Title: Proteome of human organotypic epidermis transfected with non-targeting control siRNA [1-352 of 6694]

Primary keratinocytes from healthy human breast skin were transfected with a non-targeting control siRNA. They were then seeded onto a fibrin gel containing dermal fibroblasts and grown at the air-liquid interface to form a stratified epidermis, which was split from the gel and extracted whole. This sample is the control for a study of EMSY, a transcriptional regulator near a genetic risk locus for atopic dermatitis, whose knockdown strengthens skin barrier formation.

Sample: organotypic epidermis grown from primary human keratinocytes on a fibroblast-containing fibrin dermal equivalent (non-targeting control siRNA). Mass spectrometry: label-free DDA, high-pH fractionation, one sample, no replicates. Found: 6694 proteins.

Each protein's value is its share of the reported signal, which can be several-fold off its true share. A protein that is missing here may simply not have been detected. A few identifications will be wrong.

{"Gene": "KRT6A", "Protein id": "P02538", "Amount (%)": 2.8}
{"Gene": "KRT14", "Protein id": "P02533", "Amount (%)": 1.9}
{"Gene": "DSP", "Protein id": "P15924", "Amount (%)": 1.7}
{"Gene": "S100A7", "Protein id": "P31151", "Amount (%)": 1.6}
{"Gene": "TUBB4B", "Protein id": "P68371", "Amount (%)": 1.2}
{"Gene": "KRT16", "Protein id": "P08779", "Amount (%)": 1.2}
{"Gene": "KRT5", "Protein id": "P13647", "Amount (%)": 1.1}
{"Gene": "ANXA2/ANXA2P2", "Protein id": "P07355", "Amount (%)": 1}
{"Gene": "ACTG1", "Protein id": "P63261", "Amount (%)": 1}
{"Gene": "KRT10", "Protein id": "P13645", "Amount (%)": 1}
{"Gene": "MYH9", "Protein id": "P35579", "Amount (%)": 0.99}
{"Gene": "SERPINB3", "Protein id": "P29508", "Amount (%)": 0.98}
{"Gene": "PKM", "Protein id": "P14618", "Amount (%)": 0.95}
{"Gene": "FLNB", "Protein id": "O75369", "Amount (%)": 0.93}
{"Gene": "JUP", "Protein id": "P14923", "Amount (%)": 0.9}
{"Gene": "KRT17", "Protein id": "Q04695", "Amount (%)": 0.84}
{"Gene": "CLTC", "Protein id": "Q00610", "Amount (%)": 0.75}
{"Gene": "LGALS7", "Protein id": "P47929", "Amount (%)": 0.75}
{"Gene": "SFN", "Protein id": "P31947", "Amount (%)": 0.75}
{"Gene": "S100A8", "Protein id": "P05109", "Amount (%)": 0.71}
{"Gene": "GAPDH", "Protein id": "P04406", "Amount (%)": 0.71}
{"Gene": "TUBA1C", "Protein id": "Q9BQE3", "Amount (%)": 0.7}
{"Gene": "HSPB1", "Protein id": "P04792", "Amount (%)": 0.63}
{"Gene": "FASN", "Protein id": "P49327", "Amount (%)": 0.6}
{"Gene": "AHNAK", "Protein id": "Q09666", "Amount (%)": 0.57}
{"Gene": "KRT1", "Protein id": "P04264", "Amount (%)": 0.55}
{"Gene": "PYGB", "Protein id": "P11216", "Amount (%)": 0.54}
{"Gene": "PLEC", "Protein id": "Q15149", "Amount (%)": 0.54}
{"Gene": "ACTN1", "Protein id": "P12814", "Amount (%)": 0.52}
{"Gene": "KRT15", "Protein id": "P19012", "Amount (%)": 0.51}
{"Gene": "LDHA", "Protein id": "P00338", "Amount (%)": 0.5}
{"Gene": "ANXA1", "Protein id": "P04083", "Amount (%)": 0.49}
{"Gene": "SERPINB5", "Protein id": "P36952", "Amount (%)": 0.46}
{"Gene": "EEF2", "Protein id": "P13639", "Amount (%)": 0.46}
{"Gene": "DYNC1H1", "Protein id": "Q14204", "Amount (%)": 0.41}
{"Gene": "ATP5F1B", "Protein id": "P06576", "Amount (%)": 0.41}
{"Gene": "S100A9", "Protein id": "P06702", "Amount (%)": 0.4}
{"Gene": "ENO1", "Protein id": "P06733", "Amount (%)": 0.4}
{"Gene": "PGK1", "Protein id": "A5A6K4", "Amount (%)": 0.38}
{"Gene": "S100A11", "Protein id": "P31949", "Amount (%)": 0.37}
{"Gene": "EEF1A1", "Protein id": "P68104", "Amount (%)": 0.36}
{"Gene": "PPL", "Protein id": "O60437", "Amount (%)": 0.36}
{"Gene": "AKR1C2", "Protein id": "P52895", "Amount (%)": 0.36}
{"Gene": "VCP", "Protein id": "P55072", "Amount (%)": 0.35}
{"Gene": "PLS3", "Protein id": "P13797", "Amount (%)": 0.34}
{"Gene": "EPPK1", "Protein id": "P58107", "Amount (%)": 0.34}
{"Gene": "IQGAP1", "Protein id": "P46940", "Amount (%)": 0.33}
{"Gene": "S100A10", "Protein id": "P60903", "Amount (%)": 0.33}
{"Gene": "PKP1", "Protein id": "Q13835", "Amount (%)": 0.33}
{"Gene": "FLNA", "Protein id": "P21333", "Amount (%)": 0.32}
{"Gene": "A2ML1", "Protein id": "A8K2U0", "Amount (%)": 0.3}
{"Gene": "PPIA", "Protein id": "P62937", "Amount (%)": 0.3}
{"Gene": "KRTDAP", "Protein id": "P60985", "Amount (%)": 0.3}
{"Gene": "ACTN4", "Protein id": "O43707", "Amount (%)": 0.3}
{"Gene": "TPI1", "Protein id": "P60175", "Amount (%)": 0.3}
{"Gene": "LCN2", "Protein id": "P80188", "Amount (%)": 0.29}
{"Gene": "KRT4", "Protein id": "P19013", "Amount (%)": 0.29}
{"Gene": "HSPA8", "Protein id": "P11142", "Amount (%)": 0.29}
{"Gene": "H2R8L6", "Protein id": "H2R8L6", "Amount (%)": 0.28}
{"Gene": "CALML5", "Protein id": "Q9NZT1", "Amount (%)": 0.28}
{"Gene": "IVL", "Protein id": "P07476", "Amount (%)": 0.28}
{"Gene": "HSPD1", "Protein id": "P10809", "Amount (%)": 0.26}
{"Gene": "CFL1", "Protein id": "P23528", "Amount (%)": 0.26}
{"Gene": "ATP5F1A", "Protein id": "A5A6H5", "Amount (%)": 0.25}
{"Gene": "GSN", "Protein id": "P06396", "Amount (%)": 0.24}
{"Gene": "SPTAN1", "Protein id": "Q13813", "Amount (%)": 0.23}
{"Gene": "CTSD", "Protein id": "P07339", "Amount (%)": 0.23}
{"Gene": "RPL4", "Protein id": "P36578", "Amount (%)": 0.23}
{"Gene": "ALDH1A3", "Protein id": "P47895", "Amount (%)": 0.23}
{"Gene": "ANXA3", "Protein id": "P12429", "Amount (%)": 0.22}
{"Gene": "MDH2", "Protein id": "P40926", "Amount (%)": 0.21}
{"Gene": "TKT", "Protein id": "P29401", "Amount (%)": 0.2}
{"Gene": "HSPA1B/HSPA1A", "Protein id": "P0DMV9", "Amount (%)": 0.2}
{"Gene": "ACTR3", "Protein id": "P61158", "Amount (%)": 0.2}
{"Gene": "ALDOA", "Protein id": "P04075", "Amount (%)": 0.2}
{"Gene": "VDAC1", "Protein id": "P21796", "Amount (%)": 0.2}
{"Gene": "PGAM1", "Protein id": "P18669", "Amount (%)": 0.2}
{"Gene": "HSP90AB1", "Protein id": "P08238", "Amount (%)": 0.2}
{"Gene": "FN1", "Protein id": "P02751", "Amount (%)": 0.2}
{"Gene": "PRDX1", "Protein id": "Q06830", "Amount (%)": 0.19}
{"Gene": "si:ch211-113a14.11", "Protein id": "R4GE02", "Amount (%)": 0.19}
{"Gene": "WDR1", "Protein id": "O75083", "Amount (%)": 0.19}
{"Gene": "PHB1", "Protein id": "P35232", "Amount (%)": 0.19}
{"Gene": "YWHAZ", "Protein id": "P63104", "Amount (%)": 0.19}
{"Gene": "TUBB", "Protein id": "Q7JJU6", "Amount (%)": 0.18}
{"Gene": "DSG3", "Protein id": "P32926", "Amount (%)": 0.18}
{"Gene": "FABP5", "Protein id": "Q01469", "Amount (%)": 0.18}
{"Gene": "P4HB", "Protein id": "P07237", "Amount (%)": 0.17}
{"Gene": "IDE", "Protein id": "P14735", "Amount (%)": 0.17}
{"Gene": "UBA1", "Protein id": "P22314", "Amount (%)": 0.17}
{"Gene": "FLG", "Protein id": "P20930", "Amount (%)": 0.17}
{"Gene": "ANXA5", "Protein id": "P08758", "Amount (%)": 0.17}
{"Gene": "B4DVJ0", "Protein id": "B4DVJ0", "Amount (%)": 0.16}
{"Gene": "NAMPT", "Protein id": "P43490", "Amount (%)": 0.16}
{"Gene": "ANXA4", "Protein id": "P09525", "Amount (%)": 0.16}
{"Gene": "EIF4A1", "Protein id": "P60842", "Amount (%)": 0.16}
{"Gene": "RACK1", "Protein id": "P63243", "Amount (%)": 0.16}
{"Gene": "HADHA", "Protein id": "P40939", "Amount (%)": 0.16}
{"Gene": "CAPN1", "Protein id": "P07384", "Amount (%)": 0.16}
{"Gene": "CAND1", "Protein id": "Q86VP6", "Amount (%)": 0.16}
{"Gene": "DSC3", "Protein id": "Q14574", "Amount (%)": 0.15}
{"Gene": "CTNNA1", "Protein id": "P35221", "Amount (%)": 0.15}
{"Gene": "Q5K634", "Protein id": "Q5K634", "Amount (%)": 0.15}
{"Gene": "ASPRV1", "Protein id": "Q53RT3", "Amount (%)": 0.15}
{"Gene": "GDI2", "Protein id": "P50395", "Amount (%)": 0.15}
{"Gene": "HSP90AA1", "Protein id": "P07900", "Amount (%)": 0.15}
{"Gene": "LMNA", "Protein id": "P02545", "Amount (%)": 0.15}
{"Gene": "YWHAQ", "Protein id": "P27348", "Amount (%)": 0.15}
{"Gene": "KRT13", "Protein id": "P13646", "Amount (%)": 0.15}
{"Gene": "S100A7A", "Protein id": "Q86SG5", "Amount (%)": 0.15}
{"Gene": "MYL6", "Protein id": "P60660", "Amount (%)": 0.15}
{"Gene": "RNH1", "Protein id": "P13489", "Amount (%)": 0.15}
{"Gene": "PRKDC", "Protein id": "P78527", "Amount (%)": 0.15}
{"Gene": "CCT2", "Protein id": "P78371", "Amount (%)": 0.14}
{"Gene": "CA2", "Protein id": "P00918", "Amount (%)": 0.14}
{"Gene": "PFN1", "Protein id": "P07737", "Amount (%)": 0.14}
{"Gene": "HSPA5", "Protein id": "P11021", "Amount (%)": 0.14}
{"Gene": "NPEPPS", "Protein id": "P55786", "Amount (%)": 0.14}
{"Gene": "HNRNPK", "Protein id": "P61978", "Amount (%)": 0.14}
{"Gene": "DSG1", "Protein id": "Q02413", "Amount (%)": 0.14}
{"Gene": "HNRNPU", "Protein id": "Q00839", "Amount (%)": 0.14}
{"Gene": "SLC25A5", "Protein id": "P05141", "Amount (%)": 0.14}
{"Gene": "SERPINB1", "Protein id": "P30740", "Amount (%)": 0.14}
{"Gene": "RPN1", "Protein id": "P04843", "Amount (%)": 0.13}
{"Gene": "Rpsa", "Protein id": "P14206", "Amount (%)": 0.13}
{"Gene": "HSP90B1", "Protein id": "P14625", "Amount (%)": 0.13}
{"Gene": "PPP2R1A", "Protein id": "P30153", "Amount (%)": 0.13}
{"Gene": "TYMP", "Protein id": "P19971", "Amount (%)": 0.13}
{"Gene": "EEF1G", "Protein id": "P26641", "Amount (%)": 0.13}
{"Gene": "MIF", "Protein id": "P14174", "Amount (%)": 0.13}
{"Gene": "DRIP4", "Protein id": "Q4W4Y1", "Amount (%)": 0.13}
{"Gene": "PGD", "Protein id": "P52209", "Amount (%)": 0.13}
{"Gene": "GOT2", "Protein id": "P00505", "Amount (%)": 0.13}
{"Gene": "PKP3", "Protein id": "Q9Y446", "Amount (%)": 0.13}
{"Gene": "GANAB", "Protein id": "Q14697", "Amount (%)": 0.13}
{"Gene": "IDH1", "Protein id": "O75874", "Amount (%)": 0.13}
{"Gene": "CTNND1", "Protein id": "O60716", "Amount (%)": 0.13}
{"Gene": "PDIA3", "Protein id": "P30101", "Amount (%)": 0.12}
{"Gene": "PYGL", "Protein id": "P06737", "Amount (%)": 0.12}
{"Gene": "NIBAN2", "Protein id": "Q96TA1", "Amount (%)": 0.12}
{"Gene": "CAP1", "Protein id": "Q01518", "Amount (%)": 0.11}
{"Gene": "MYOF", "Protein id": "Q9NZM1", "Amount (%)": 0.11}
{"Gene": "PYCARD", "Protein id": "Q9ULZ3", "Amount (%)": 0.11}
{"Gene": "VIM", "Protein id": "P08670", "Amount (%)": 0.11}
{"Gene": "PPA1", "Protein id": "Q15181", "Amount (%)": 0.11}
{"Gene": "RPLP0", "Protein id": "P05388", "Amount (%)": 0.11}
{"Gene": "RPS16", "Protein id": "P62249", "Amount (%)": 0.11}
{"Gene": "S100A2", "Protein id": "Q5RHS7", "Amount (%)": 0.11}
{"Gene": "TXN", "Protein id": "P10599", "Amount (%)": 0.11}
{"Gene": "PABPC1", "Protein id": "P11940", "Amount (%)": 0.11}
{"Gene": "CCT3", "Protein id": "P49368", "Amount (%)": 0.11}
{"Gene": "HNRNPA1", "Protein id": "A5A6H4", "Amount (%)": 0.11}
{"Gene": "S100A16", "Protein id": "Q96FQ6", "Amount (%)": 0.1}
{"Gene": "VCL", "Protein id": "P18206", "Amount (%)": 0.1}
{"Gene": "LTA4H", "Protein id": "P09960", "Amount (%)": 0.1}
{"Gene": "PCBP1", "Protein id": "Q15365", "Amount (%)": 0.1}
{"Gene": "KRT6C", "Protein id": "P48668", "Amount (%)": 0.1}
{"Gene": "ACTR2", "Protein id": "P61160", "Amount (%)": 0.1}
{"Gene": "MACF1", "Protein id": "H3BPE1", "Amount (%)": 0.1}
{"Gene": "RPS2", "Protein id": "P15880", "Amount (%)": 0.1}
{"Gene": "RPN2", "Protein id": "P04844", "Amount (%)": 0.1}
{"Gene": "KPNB1", "Protein id": "Q14974", "Amount (%)": 0.1}
{"Gene": "CYB5R1", "Protein id": "Q9UHQ9", "Amount (%)": 0.1}
{"Gene": "ATP6V1A", "Protein id": "P38606", "Amount (%)": 0.1}
{"Gene": "YWHAE", "Protein id": "P62258", "Amount (%)": 0.1}
{"Gene": "NME2", "Protein id": "P22392", "Amount (%)": 0.099}
{"Gene": "Arpc4", "Protein id": "P59999", "Amount (%)": 0.099}
{"Gene": "H3c1", "Protein id": "P68433", "Amount (%)": 0.099}
{"Gene": "TCP1", "Protein id": "P17987", "Amount (%)": 0.098}
{"Gene": "PSMD2", "Protein id": "Q13200", "Amount (%)": 0.098}
{"Gene": "SERPINB2", "Protein id": "P05120", "Amount (%)": 0.098}
{"Gene": "ACSL1", "Protein id": "P33121", "Amount (%)": 0.098}
{"Gene": "SAMD9", "Protein id": "Q5K651", "Amount (%)": 0.098}
{"Gene": "Arf1", "Protein id": "P84079", "Amount (%)": 0.096}
{"Gene": "ETHE1", "Protein id": "O95571", "Amount (%)": 0.095}
{"Gene": "DHCR24", "Protein id": "Q15392", "Amount (%)": 0.095}
{"Gene": "HADHB", "Protein id": "P55084", "Amount (%)": 0.095}
{"Gene": "EZR", "Protein id": "P15311", "Amount (%)": 0.095}
{"Gene": "ACLY", "Protein id": "P53396", "Amount (%)": 0.095}
{"Gene": "S100A14", "Protein id": "Q9HCY8", "Amount (%)": 0.094}
{"Gene": "B4DE59", "Protein id": "B4DE59", "Amount (%)": 0.094}
{"Gene": "PFKP", "Protein id": "Q01813", "Amount (%)": 0.094}
{"Gene": "ERO1A", "Protein id": "Q96HE7", "Amount (%)": 0.094}
{"Gene": "CCT6A", "Protein id": "P40227", "Amount (%)": 0.093}
{"Gene": "TAGLN2", "Protein id": "P37802", "Amount (%)": 0.093}
{"Gene": "CRABP2", "Protein id": "P29373", "Amount (%)": 0.092}
{"Gene": "GCN1", "Protein id": "Q92616", "Amount (%)": 0.092}
{"Gene": "RPL3", "Protein id": "P39023", "Amount (%)": 0.092}
{"Gene": "EIF5A/EIF5AL1", "Protein id": "P63241", "Amount (%)": 0.091}
{"Gene": "RPS4X", "Protein id": "P62704", "Amount (%)": 0.091}
{"Gene": "SULT2B1", "Protein id": "O00204", "Amount (%)": 0.091}
{"Gene": "SPTBN1", "Protein id": "Q01082", "Amount (%)": 0.09}
{"Gene": "FLG2", "Protein id": "Q5D862", "Amount (%)": 0.09}
{"Gene": "PRDX6", "Protein id": "P30041", "Amount (%)": 0.09}
{"Gene": "CCT7", "Protein id": "Q99832", "Amount (%)": 0.089}
{"Gene": "ACOX1", "Protein id": "Q15067", "Amount (%)": 0.089}
{"Gene": "SPINK5", "Protein id": "Q9NQ38", "Amount (%)": 0.089}
{"Gene": "GLTP", "Protein id": "B0YN54", "Amount (%)": 0.088}
{"Gene": "MVP", "Protein id": "Q14764", "Amount (%)": 0.088}
{"Gene": "PTBP1", "Protein id": "P26599", "Amount (%)": 0.087}
{"Gene": "ITPR3", "Protein id": "Q14573", "Amount (%)": 0.087}
{"Gene": "SPTBN2", "Protein id": "O15020", "Amount (%)": 0.087}
{"Gene": "CCT8", "Protein id": "P50990", "Amount (%)": 0.087}
{"Gene": "COPA", "Protein id": "P53621", "Amount (%)": 0.087}
{"Gene": "POF1B", "Protein id": "Q8WVV4", "Amount (%)": 0.087}
{"Gene": "CALR", "Protein id": "P27797", "Amount (%)": 0.086}
{"Gene": "COMT", "Protein id": "P21964", "Amount (%)": 0.086}
{"Gene": "ARPC2", "Protein id": "O15144", "Amount (%)": 0.085}
{"Gene": "KLK6", "Protein id": "Q92876", "Amount (%)": 0.085}
{"Gene": "PNP", "Protein id": "P00491", "Amount (%)": 0.084}
{"Gene": "VDAC2", "Protein id": "P45880", "Amount (%)": 0.084}
{"Gene": "FH", "Protein id": "P07954", "Amount (%)": 0.082}
{"Gene": "COX2", "Protein id": "X5C6M5", "Amount (%)": 0.082}
{"Gene": "CKMT1A", "Protein id": "P12532", "Amount (%)": 0.082}
{"Gene": "VPS35", "Protein id": "Q96QK1", "Amount (%)": 0.082}
{"Gene": "RAN", "Protein id": "P62826", "Amount (%)": 0.081}
{"Gene": "RPL10A", "Protein id": "G1SKZ8", "Amount (%)": 0.081}
{"Gene": "RARS1", "Protein id": "P54136", "Amount (%)": 0.081}
{"Gene": "TRIM29", "Protein id": "Q14134", "Amount (%)": 0.08}
{"Gene": "PLIN3", "Protein id": "O60664", "Amount (%)": 0.08}
{"Gene": "CCT5", "Protein id": "P48643", "Amount (%)": 0.08}
{"Gene": "HNRNPM", "Protein id": "P52272", "Amount (%)": 0.08}
{"Gene": "HNRNPA2B1", "Protein id": "P22626", "Amount (%)": 0.079}
{"Gene": "TUBB2A", "Protein id": "Q13885", "Amount (%)": 0.078}
{"Gene": "AKR1B15", "Protein id": "C9JRZ8", "Amount (%)": 0.078}
{"Gene": "LRPPRC", "Protein id": "P42704", "Amount (%)": 0.078}
{"Gene": "HSD17B10", "Protein id": "Q99714", "Amount (%)": 0.077}
{"Gene": "RARRES1", "Protein id": "P49788", "Amount (%)": 0.077}
{"Gene": "VAT1", "Protein id": "Q99536", "Amount (%)": 0.075}
{"Gene": "MYL12B", "Protein id": "O14950", "Amount (%)": 0.075}
{"Gene": "ATP1A1", "Protein id": "P05023", "Amount (%)": 0.075}
{"Gene": "PSMD1", "Protein id": "Q99460", "Amount (%)": 0.075}
{"Gene": "ARPC1A", "Protein id": "Q92747", "Amount (%)": 0.075}
{"Gene": "CASP14", "Protein id": "P31944", "Amount (%)": 0.074}
{"Gene": "CTSB", "Protein id": "P07858", "Amount (%)": 0.074}
{"Gene": "MSN", "Protein id": "P26038", "Amount (%)": 0.074}
{"Gene": "RPLP2", "Protein id": "P05387", "Amount (%)": 0.074}
{"Gene": "TGM1", "Protein id": "P22735", "Amount (%)": 0.074}
{"Gene": "NPM1", "Protein id": "P06748", "Amount (%)": 0.074}
{"Gene": "LGALS3", "Protein id": "P17931", "Amount (%)": 0.073}
{"Gene": "ATP6V1B2", "Protein id": "P21281", "Amount (%)": 0.073}
{"Gene": "NDRG2", "Protein id": "A5A6K6", "Amount (%)": 0.073}
{"Gene": "HNRNPA3", "Protein id": "P51991", "Amount (%)": 0.073}
{"Gene": "NUTF2", "Protein id": "P61970", "Amount (%)": 0.073}
{"Gene": "XRCC5", "Protein id": "P13010", "Amount (%)": 0.073}
{"Gene": "RPL7", "Protein id": "P18124", "Amount (%)": 0.072}
{"Gene": "CRYAB", "Protein id": "P02511", "Amount (%)": 0.072}
{"Gene": "ATL3", "Protein id": "Q6DD88", "Amount (%)": 0.072}
{"Gene": "RPL7A", "Protein id": "P62424", "Amount (%)": 0.072}
{"Gene": "PCBP2", "Protein id": "Q15366", "Amount (%)": 0.072}
{"Gene": "DNM2", "Protein id": "P50570", "Amount (%)": 0.072}
{"Gene": "AP1B1", "Protein id": "Q10567", "Amount (%)": 0.072}
{"Gene": "TUBA4A", "Protein id": "P68366", "Amount (%)": 0.072}
{"Gene": "RPLP1", "Protein id": "P05386", "Amount (%)": 0.071}
{"Gene": "SLC25A3", "Protein id": "Q00325", "Amount (%)": 0.071}
{"Gene": "SQOR", "Protein id": "Q9Y6N5", "Amount (%)": 0.071}
{"Gene": "Q5K684", "Protein id": "Q5K684", "Amount (%)": 0.07}
{"Gene": "CAPG", "Protein id": "P40121", "Amount (%)": 0.069}
{"Gene": "FSCN1", "Protein id": "Q16658", "Amount (%)": 0.069}
{"Gene": "HK1", "Protein id": "P19367", "Amount (%)": 0.069}
{"Gene": "MYO6", "Protein id": "Q9UM54", "Amount (%)": 0.068}
{"Gene": "CBR1", "Protein id": "P16152", "Amount (%)": 0.068}
{"Gene": "QARS1", "Protein id": "P47897", "Amount (%)": 0.068}
{"Gene": "Rhoa", "Protein id": "Q9QUI0", "Amount (%)": 0.067}
{"Gene": "S100P", "Protein id": "P25815", "Amount (%)": 0.067}
{"Gene": "XRCC6", "Protein id": "P12956", "Amount (%)": 0.066}
{"Gene": "ILF2", "Protein id": "Q12905", "Amount (%)": 0.066}
{"Gene": "TLN1", "Protein id": "Q9Y490", "Amount (%)": 0.066}
{"Gene": "IL1RN", "Protein id": "P18510", "Amount (%)": 0.066}
{"Gene": "NCKAP1", "Protein id": "Q9Y2A7", "Amount (%)": 0.066}
{"Gene": "SNRNP200", "Protein id": "O75643", "Amount (%)": 0.066}
{"Gene": "HINT1", "Protein id": "P49773", "Amount (%)": 0.066}
{"Gene": "Gnb2", "Protein id": "P62880", "Amount (%)": 0.066}
{"Gene": "MYH14", "Protein id": "Q7Z406", "Amount (%)": 0.065}
{"Gene": "CTNNB1", "Protein id": "P35222", "Amount (%)": 0.065}
{"Gene": "S100A6", "Protein id": "P06703", "Amount (%)": 0.065}
{"Gene": "ANXA9", "Protein id": "O76027", "Amount (%)": 0.064}
{"Gene": "RPL6", "Protein id": "Q02878", "Amount (%)": 0.064}
{"Gene": "DSTN", "Protein id": "P60981", "Amount (%)": 0.064}
{"Gene": "CLIC1", "Protein id": "O00299", "Amount (%)": 0.064}
{"Gene": "HNRNPC", "Protein id": "P07910", "Amount (%)": 0.064}
{"Gene": "GSDMA", "Protein id": "Q96QA5", "Amount (%)": 0.064}
{"Gene": "DHX9", "Protein id": "Q08211", "Amount (%)": 0.063}
{"Gene": "PPP1CB", "Protein id": "P62140", "Amount (%)": 0.063}
{"Gene": "EPRS1", "Protein id": "P07814", "Amount (%)": 0.063}
{"Gene": "ATP2A2", "Protein id": "P16615", "Amount (%)": 0.063}
{"Gene": "CMPK1", "Protein id": "P30085", "Amount (%)": 0.063}
{"Gene": "MYO1C", "Protein id": "O00159", "Amount (%)": 0.062}
{"Gene": "YWHAG", "Protein id": "P61981", "Amount (%)": 0.062}
{"Gene": "NSDHL", "Protein id": "Q15738", "Amount (%)": 0.062}
{"Gene": "DDX3X", "Protein id": "O00571", "Amount (%)": 0.062}
{"Gene": "GARS1", "Protein id": "P41250", "Amount (%)": 0.062}
{"Gene": "STAT3", "Protein id": "P40763", "Amount (%)": 0.061}
{"Gene": "MYO1B", "Protein id": "O43795", "Amount (%)": 0.061}
{"Gene": "ARHGAP1", "Protein id": "Q07960", "Amount (%)": 0.061}
{"Gene": "UGP2", "Protein id": "Q16851", "Amount (%)": 0.061}
{"Gene": "RPS7", "Protein id": "P62081", "Amount (%)": 0.061}
{"Gene": "POR", "Protein id": "P16435", "Amount (%)": 0.061}
{"Gene": "RPS3", "Protein id": "P23396", "Amount (%)": 0.06}
{"Gene": "CANX", "Protein id": "P27824", "Amount (%)": 0.06}
{"Gene": "PGM2", "Protein id": "Q96G03", "Amount (%)": 0.06}
{"Gene": "CS", "Protein id": "O75390", "Amount (%)": 0.059}
{"Gene": "PAFAH1B2", "Protein id": "P68402", "Amount (%)": 0.059}
{"Gene": "TECR", "Protein id": "Q9NZ01", "Amount (%)": 0.059}
{"Gene": "PA2G4", "Protein id": "Q9UQ80", "Amount (%)": 0.058}
{"Gene": "KPRP", "Protein id": "Q5T749", "Amount (%)": 0.058}
{"Gene": "MTCH2", "Protein id": "Q9Y6C9", "Amount (%)": 0.058}
{"Gene": "Tubb3", "Protein id": "Q9ERD7", "Amount (%)": 0.057}
{"Gene": "RPS8", "Protein id": "G1TJW1", "Amount (%)": 0.057}
{"Gene": "ALDH7A1", "Protein id": "P49419", "Amount (%)": 0.057}
{"Gene": "RPL30", "Protein id": "Q76KA2", "Amount (%)": 0.057}
{"Gene": "PCYOX1", "Protein id": "Q9UHG3", "Amount (%)": 0.056}
{"Gene": "Rps12", "Protein id": "P63323", "Amount (%)": 0.056}
{"Gene": "SLC25A6", "Protein id": "P12236", "Amount (%)": 0.056}
{"Gene": "SHMT2", "Protein id": "P34897", "Amount (%)": 0.056}
{"Gene": "PREP", "Protein id": "P48147", "Amount (%)": 0.056}
{"Gene": "COPG1", "Protein id": "Q9Y678", "Amount (%)": 0.056}
{"Gene": "HUWE1", "Protein id": "Q7Z6Z7", "Amount (%)": 0.056}
{"Gene": "OGDH", "Protein id": "Q02218", "Amount (%)": 0.055}
{"Gene": "HNRNPL", "Protein id": "P14866", "Amount (%)": 0.055}
{"Gene": "GSTP1", "Protein id": "P09211", "Amount (%)": 0.055}
{"Gene": "PHB2", "Protein id": "Q99623", "Amount (%)": 0.055}
{"Gene": "EIF3F", "Protein id": "A5A6I3", "Amount (%)": 0.055}
{"Gene": "KRT7", "Protein id": "P08729", "Amount (%)": 0.055}
{"Gene": "PSMA1", "Protein id": "P25786", "Amount (%)": 0.054}
{"Gene": "GNAI2", "Protein id": "P04899", "Amount (%)": 0.054}
{"Gene": "RPL10", "Protein id": "B7NZQ2", "Amount (%)": 0.054}
{"Gene": "SERPINB13", "Protein id": "Q9UIV8", "Amount (%)": 0.054}
{"Gene": "COPB1", "Protein id": "P53618", "Amount (%)": 0.054}
{"Gene": "MACROH2A1", "Protein id": "O75367", "Amount (%)": 0.054}
{"Gene": "CYB5R3", "Protein id": "P00387", "Amount (%)": 0.054}
{"Gene": "DYNLL1", "Protein id": "P63167", "Amount (%)": 0.054}
{"Gene": "HAL", "Protein id": "P42357", "Amount (%)": 0.054}
{"Gene": "SERPINH1", "Protein id": "P50454", "Amount (%)": 0.054}
{"Gene": "CNDP2", "Protein id": "Q96KP4", "Amount (%)": 0.053}
{"Gene": "AKR1A1", "Protein id": "P14550", "Amount (%)": 0.053}
{"Gene": "LRRC59", "Protein id": "Q96AG4", "Amount (%)": 0.053}
{"Gene": "KIF5B", "Protein id": "P33176", "Amount (%)": 0.053}
{"Gene": "UBR4", "Protein id": "Q5T4S7", "Amount (%)": 0.053}
{"Gene": "PEBP1", "Protein id": "P30086", "Amount (%)": 0.053}
{"Gene": "PSME1", "Protein id": "Q06323", "Amount (%)": 0.053}
{"Gene": "RPL9", "Protein id": "P32969", "Amount (%)": 0.052}
{"Gene": "PITRM1", "Protein id": "Q5JRX3", "Amount (%)": 0.052}
{"Gene": "ACADVL", "Protein id": "P49748", "Amount (%)": 0.052}
{"Gene": "RAB10", "Protein id": "P61026", "Amount (%)": 0.052}
{"Gene": "EIF3B", "Protein id": "P55884", "Amount (%)": 0.052}
{"Gene": "ATP5PO", "Protein id": "P48047", "Amount (%)": 0.052}
{"Gene": "PSMD13", "Protein id": "Q9UNM6", "Amount (%)": 0.052}
{"Gene": "DBI", "Protein id": "P07108", "Amount (%)": 0.052}
{"Gene": "EIF3A", "Protein id": "Q14152", "Amount (%)": 0.052}
{"Gene": "CSTA", "Protein id": "P01040", "Amount (%)": 0.051}
{"Gene": "PSMD12", "Protein id": "O00232", "Amount (%)": 0.051}

The most abundant proteins are basal keratins (KRT5, KRT14) together with the wound-type keratins KRT6A, KRT16 and KRT17 and the S100 proteins S100A7, S100A8 and S100A9, a pattern typical of activated, hyperproliferative epidermis grown in culture. Suprabasal differentiation is also evident from KRT1 and KRT10 and from desmosomal and envelope components such as desmoplakin, plakoglobin, plakophilin-1 and periplakin.